## Cardiomyocyte Rhot1/2 deletion versus control in 4-week-old mouse left ventricle

Left ventricles of 4-week-old mice lacking Rhot1 and Rhot2 in cardiomyocytes since embryonic development were compared with controls. Rhot1/2 (Miro1/2) are mitochondrial outer membrane GTPases that couple mitochondria to microtubule motors. By this age the heart has largely completed its postnatal metabolic and structural maturation.

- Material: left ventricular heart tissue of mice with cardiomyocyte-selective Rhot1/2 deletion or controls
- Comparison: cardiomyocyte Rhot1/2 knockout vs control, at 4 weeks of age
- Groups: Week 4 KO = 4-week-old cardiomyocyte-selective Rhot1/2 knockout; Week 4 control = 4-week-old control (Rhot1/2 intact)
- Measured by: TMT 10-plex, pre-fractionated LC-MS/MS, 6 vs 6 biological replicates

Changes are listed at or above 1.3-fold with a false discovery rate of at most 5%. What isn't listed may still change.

Of 2853 proteins tested, 71 were higher and 80 lower in “Week 4 KO” than in “Week 4 control”.

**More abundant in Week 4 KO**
gene	protein id	protein name	factor	consistent replicates
Mia2	Q91ZV0	Melanoma inhibitory activity protein 2	2.7x	6/6
Mcm5	P49718	DNA replication licensing factor MCM5	2.5x	6/6
Acta1	P68134	Actin, alpha skeletal muscle	2.3x	6/6
Slc7a5	Q9Z127	Large neutral amino acids transporter small subunit 1	1.8x	4/4
Acsf2	Q8VCW8	Medium-chain acyl-CoA ligase ACSF2, mitochondrial	1.8x	6/6
Mrps5	Q99N87	Small ribosomal subunit protein uS5m	1.7x	6/6
Mrps10	Q80ZK0	Small ribosomal subunit protein uS10m	1.7x	6/6
Mrps14	Q9CR88	Small ribosomal subunit protein uS14m	1.7x	6/6
Stoml2	Q99JB2	Stomatin-like protein 2, mitochondrial	1.7x	6/6
Ankrd1	Q9CR42	Ankyrin repeat domain-containing protein 1	1.7x	6/6
Mrps25	Q9D125	Small ribosomal subunit protein mS25	1.7x	6/6
Mrps15	Q9DC71	Small ribosomal subunit protein uS15m	1.6x	6/6
Aldh18a1	Q9Z110	Delta-1-pyrroline-5-carboxylate synthase	1.6x	6/6
Pds5b	Q4VA53	Sister chromatid cohesion protein PDS5 homolog B	1.6x	6/6
Glul	P15105	Glutamine synthetase	1.6x	4/4
Mrps7	Q80X85	Small ribosomal subunit protein uS7m	1.6x	6/6
Mrps11	Q9DCA2	Small ribosomal subunit protein uS11m	1.6x	6/6
Bdh1	Q80XN0	D-beta-hydroxybutyrate dehydrogenase, mitochondrial	1.6x	6/6
Mrps2	Q924T2	Small ribosomal subunit protein uS2m	1.6x	6/6
S100a1	P56565	Protein S100-A1	1.6x	6/6
Mrps27	Q8BK72	Small ribosomal subunit protein mS27	1.6x	6/6
Mrps9	Q9D7N3	Small ribosomal subunit protein uS9m	1.6x	6/6
Mrps6	P58064	Small ribosomal subunit protein bS6m	1.6x	6/6
Mrps34	Q9JIK9	Small ribosomal subunit protein mS34	1.6x	6/6
Mrps23	Q8VE22	Small ribosomal subunit protein mS23	1.5x	6/6
Mrps35	Q8BJZ4	Small ribosomal subunit protein mS35	1.5x	6/6
Ptcd3	Q14C51	Small ribosomal subunit protein mS39	1.5x	6/6
Shmt1	P50431	Serine hydroxymethyltransferase, cytosolic	1.5x	6/6
Comtd1	Q8BIG7	Catechol O-methyltransferase domain-containing protein 1	1.5x	6/6
Eef1a1	P10126	Elongation factor 1-alpha 1	1.5x	6/6
Upp1	P52624	Uridine phosphorylase 1	1.5x	6/6
Uqcc1	Q9CWU6	Ubiquinol-cytochrome c reductase complex assembly factor 1	1.5x	6/6
Mrps31	Q61733	Small ribosomal subunit protein mS31	1.5x	6/6
Vcan	Q62059	Versican core protein	1.4x	6/6
Mrps21	P58059	Small ribosomal subunit protein bS21m	1.4x	6/6
Mrm3	Q5ND52	rRNA methyltransferase 3, mitochondrial	1.4x	6/6
Ugp2	Q91ZJ5	UTP--glucose-1-phosphate uridylyltransferase	1.4x	6/6
Optn	Q8K3K8	Optineurin	1.4x	6/6
Mrps22	Q9CXW2	Small ribosomal subunit protein mS22	1.4x	6/6
Septin6	Q9R1T4	Septin-6	1.4x	6/6
Mrps26	Q80ZS3	Small ribosomal subunit protein mS26	1.4x	6/6
Lonp1	Q8CGK3	Lon protease homolog, mitochondrial	1.4x	6/6
Slc25a5	P51881	ADP/ATP translocase 2	1.4x	6/6
Sfr1	Q8BP27	Swi5-dependent recombination DNA repair protein 1 homolog	1.4x	6/6
Psat1	Q99K85	Phosphoserine aminotransferase	1.4x	6/6
Ckb	Q04447	Creatine kinase B-type	1.4x	6/6
Pnkd	Q69ZP3	Probable thioesterase PNKD	1.4x	6/6
Arvcf	P98203	Splicing regulator ARVCF	1.4x	4/4
Cux1	P70403	Protein CASP	1.4x	6/6
Mtif2	Q91YJ5	Translation initiation factor IF-2, mitochondrial	1.4x	5/6
Map1a	Q9QYR6	Microtubule-associated protein 1A	1.4x	6/6
Mbd3	Q9Z2D8	Methyl-CpG-binding domain protein 3	1.4x	4/4
Phgdh	Q61753	D-3-phosphoglycerate dehydrogenase	1.4x	6/6
Spryd4	Q91WK1	SPRY domain-containing protein 4	1.4x	6/6
Tuba1c	P68373	Tubulin alpha-1C chain	1.3x	6/6
Trnt1	Q8K1J6	CCA tRNA nucleotidyltransferase 1, mitochondrial	1.3x	6/6
Cox7a2l	Q61387	Cytochrome c oxidase subunit 7A2-like, mitochondrial	1.3x	6/6
Yars2	Q8BYL4	Tyrosine--tRNA ligase, mitochondrial	1.3x	6/6
Lrpprc	Q6PB66	Leucine-rich PPR motif-containing protein, mitochondrial	1.3x	6/6
Col1a2	Q01149	Collagen alpha-2(I) chain	1.3x	6/6
Pgrmc2	Q80UU9	Membrane-associated progesterone receptor component 2	1.3x	6/6
A2m	Q6GQT1	Alpha-2-macroglobulin-P	1.3x	6/6
Pbxip1	Q3TVI8	Pre-B-cell leukemia transcription factor-interacting protein 1	1.3x	6/6
Efhd2	Q9D8Y0	EF-hand domain-containing protein D2	1.3x	6/6
Mrps12	O35680	Small ribosomal subunit protein uS12m	1.3x	6/6
Acot2	Q9QYR9	Acyl-coenzyme A thioesterase 2, mitochondrial	1.3x	6/6
Slc3a2	P10852	Amino acid transporter heavy chain SLC3A2	1.3x	6/6
Mgrn1	Q9D074	E3 ubiquitin-protein ligase MGRN1	1.3x	6/6
Col24a1	Q30D77	Collagen alpha-1(XXIV) chain	1.3x	6/6
Mrps28	Q9CY16	Small ribosomal subunit protein bS1m	1.3x	6/6
Timmdc1	Q8BUY5	Complex I assembly factor TIMMDC1, mitochondrial	1.3x	6/6

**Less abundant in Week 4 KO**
gene	accession	protein	factor	consistent replicates
Rhot2	Q8JZN7	Mitochondrial Rho GTPase 2	3.7x	6/6
Mtus1	Q5HZI1	Microtubule-associated tumor suppressor 1 homolog	2.4x	6/6
Mtfr1l	Q9CWE0	Mitochondrial fission regulator 1-like	2.1x	6/6
Ndufa2	Q9CQ75	NADH dehydrogenase [ubiquinone] 1 alpha subcomplex subunit 2	1.9x	6/6
Ndufa3	Q9CQ91	NADH dehydrogenase [ubiquinone] 1 alpha subcomplex subunit 3	1.9x	6/6
Ndufv3	Q8BK30	NADH dehydrogenase [ubiquinone] flavoprotein 3, mitochondrial	1.8x	6/6
mt-Nd2	P03893	NADH-ubiquinone oxidoreductase chain 2	1.8x	6/6
Ndufs3	Q9DCT2	NADH dehydrogenase [ubiquinone] iron-sulfur protein 3, mitochondrial	1.8x	6/6
Ndufa6	Q9CQZ5	NADH dehydrogenase [ubiquinone] 1 alpha subcomplex subunit 6	1.8x	6/6
Ndufa10	Q99LC3	NADH dehydrogenase [ubiquinone] 1 alpha subcomplex subunit 10, mitochondrial	1.8x	6/6
mt-Nd3	P03899	NADH-ubiquinone oxidoreductase chain 3	1.7x	6/6
Mtnd5	P03921	NADH-ubiquinone oxidoreductase chain 5	1.7x	6/6
Maob	Q8BW75	Amine oxidase [flavin-containing] B	1.7x	6/6
Ndufs8	Q8K3J1	NADH dehydrogenase [ubiquinone] iron-sulfur protein 8, mitochondrial	1.7x	6/6
Ndufb11	O09111	NADH dehydrogenase [ubiquinone] 1 beta subcomplex subunit 11, mitochondrial	1.7x	6/6
Fhl2	O70433	Four and a half LIM domains protein 2	1.7x	6/6
Ndufa7	Q9Z1P6	NADH dehydrogenase [ubiquinone] 1 alpha subcomplex subunit 7	1.7x	6/6
Ndufb5	Q9CQH3	NADH dehydrogenase [ubiquinone] 1 beta subcomplex subunit 5, mitochondrial	1.7x	6/6
Ndufs1	Q91VD9	NADH-ubiquinone oxidoreductase 75 kDa subunit, mitochondrial	1.6x	6/6
Ndufa12	Q7TMF3	NADH dehydrogenase [ubiquinone] 1 alpha subcomplex subunit 12	1.6x	6/6
Mrpl20/Gckr	Q9CQL4	Large ribosomal subunit protein bL20m	1.6x	6/6
Ndufb8	Q9D6J5	NADH dehydrogenase [ubiquinone] 1 beta subcomplex subunit 8, mitochondrial	1.6x	6/6
Mtnd1	P03888	NADH-ubiquinone oxidoreductase chain 1	1.6x	6/6
Ndufv1	Q91YT0	NADH dehydrogenase [ubiquinone] flavoprotein 1, mitochondrial	1.6x	6/6
Ndufa5	Q9CPP6	NADH dehydrogenase [ubiquinone] 1 alpha subcomplex subunit 5	1.6x	6/6
Ndufa9	Q9DC69	NADH dehydrogenase [ubiquinone] 1 alpha subcomplex subunit 9, mitochondrial	1.6x	6/6
Ndufa13	Q9ERS2	NADH dehydrogenase [ubiquinone] 1 alpha subcomplex subunit 13	1.6x	6/6
Stat5b/Stat5a	P42232	Signal transducer and activator of transcription 5B	1.6x	6/6
Ndufs4	Q9CXZ1	NADH dehydrogenase [ubiquinone] iron-sulfur protein 4, mitochondrial	1.6x	6/6
Rras2	P62071	Ras-related protein R-Ras2	1.6x	6/6
Armc1	Q9D7A8	Armadillo repeat-containing protein 1	1.6x	6/6
Ndufb3	Q9CQZ6	NADH dehydrogenase [ubiquinone] 1 beta subcomplex subunit 3	1.6x	6/6
Nnt	Q61941	NAD(P) transhydrogenase, mitochondrial	1.6x	5/6
Ndufv2	Q9D6J6	NADH dehydrogenase [ubiquinone] flavoprotein 2, mitochondrial	1.6x	6/6
Ndufb10	Q9DCS9	NADH dehydrogenase [ubiquinone] 1 beta subcomplex subunit 10	1.6x	6/6
Ndufs2	Q91WD5	NADH dehydrogenase [ubiquinone] iron-sulfur protein 2, mitochondrial	1.6x	6/6
Ndufa8	Q9DCJ5	NADH dehydrogenase [ubiquinone] 1 alpha subcomplex subunit 8	1.6x	6/6
Ndufb9	Q9CQJ8	NADH dehydrogenase [ubiquinone] 1 beta subcomplex subunit 9	1.6x	6/6
Ndufb7	Q9CR61	NADH dehydrogenase [ubiquinone] 1 beta subcomplex subunit 7	1.6x	6/6
Ndufb6	Q3UIU2	NADH dehydrogenase [ubiquinone] 1 beta subcomplex subunit 6	1.5x	6/6
Ndufb4	Q9CQC7	NADH dehydrogenase [ubiquinone] 1 beta subcomplex subunit 4	1.5x	6/6
Ndufb1	P0DN34	NADH dehydrogenase [ubiquinone] 1 beta subcomplex subunit 1	1.5x	6/6
Mtnd4	P03911	NADH-ubiquinone oxidoreductase chain 4	1.5x	6/6
Ndufs5	Q99LY9	NADH dehydrogenase [ubiquinone] iron-sulfur protein 5	1.5x	6/6
Mrpl16	Q99N93	Large ribosomal subunit protein uL16m	1.5x	4/4
Mrpl43	Q99N89	Large ribosomal subunit protein mL43	1.5x	6/6
Tns2	Q8CGB6	Tensin-2	1.5x	6/6
Mrpl37	Q921S7	Large ribosomal subunit protein mL37	1.5x	4/4
Mrpl23	O35972	Large ribosomal subunit protein uL23m	1.5x	6/6
Ndufs6	P52503	NADH dehydrogenase [ubiquinone] iron-sulfur protein 6, mitochondrial	1.5x	6/6
Ndufab1	Q9CR21	Acyl carrier protein, mitochondrial	1.5x	6/6
Mrpl47	Q8K2Y7	Large ribosomal subunit protein uL29m	1.4x	6/6
Ndufc2	Q9CQ54	NADH dehydrogenase [ubiquinone] 1 subunit C2	1.4x	6/6
Mrpl41	Q9CQN7	Large ribosomal subunit protein mL41	1.4x	6/6
Mrpl38	Q8K2M0	Large ribosomal subunit protein mL38	1.4x	6/6
Mrpl48	Q8JZS9	Large ribosomal subunit protein mL48	1.4x	6/6
Mrpl24	Q9CQ06	Large ribosomal subunit protein uL24m	1.4x	6/6
Mrpl14	Q9D1I6	Large ribosomal subunit protein uL14m	1.4x	6/6
Ndufs7	Q9DC70	NADH dehydrogenase [ubiquinone] iron-sulfur protein 7, mitochondrial	1.4x	6/6
Mrpl40	Q9Z2Q5	Large ribosomal subunit protein mL40	1.4x	4/4
Tmem65	Q4VAE3	Transmembrane protein 65	1.4x	6/6
Mrpl30	Q9D7N6	Large ribosomal subunit protein uL30m	1.4x	4/4
Ndufa11	Q9D8B4	NADH dehydrogenase [ubiquinone] 1 alpha subcomplex subunit 11	1.4x	6/6
Gja1	P23242	Gap junction alpha-1 protein	1.4x	6/6
Fbp2	P70695	Fructose-1,6-bisphosphatase isozyme 2	1.4x	6/6
Thbs1	P35441	Thrombospondin-1	1.4x	4/4
Art3	Q8R2G4	Ecto-ADP-ribosyltransferase 3	1.4x	6/6
Mrpl11	Q9CQF0	Large ribosomal subunit protein uL11m	1.4x	6/6
Mrpl58	Q8R035	Large ribosomal subunit protein mL62	1.4x	6/6
Cox6c	Q9CPQ1	Cytochrome c oxidase subunit 6C	1.4x	6/6
Top2b	Q64511	DNA topoisomerase 2-beta	1.4x	6/6
Mrpl46	Q9EQI8	Large ribosomal subunit protein mL46	1.4x	6/6
Mrps18a	Q99N85	Large ribosomal subunit protein mL66	1.3x	6/6
Mtco2	P00405	Cytochrome c oxidase subunit 2	1.3x	6/6
Pzp	Q61838	Pregnancy zone protein	1.3x	6/6
Mrpl28	Q9D1B9	Large ribosomal subunit protein bL28m	1.3x	6/6
Mug1	P28665	Murinoglobulin-1	1.3x	5/6
Mrpl27	Q99N92	Large ribosomal subunit protein bL27m	1.3x	4/4
Fga	E9PV24	Fibrinogen alpha chain	1.3x	5/6
Mrpl15	Q9CPR5	Large ribosomal subunit protein uL15m	1.3x	6/6

Many subunits of respiratory complex I, both nuclear- and mitochondrially-encoded, are lower in knockouts. Small mitoribosomal subunit proteins and ATF4-responsive enzymes (Phgdh, Psat1, Shmt1, Aldh18a1, Slc7a5) are higher. Skeletal alpha-actin (Acta1) and Ankrd1 also rise; both are stress-induced and fetal-program markers in the heart.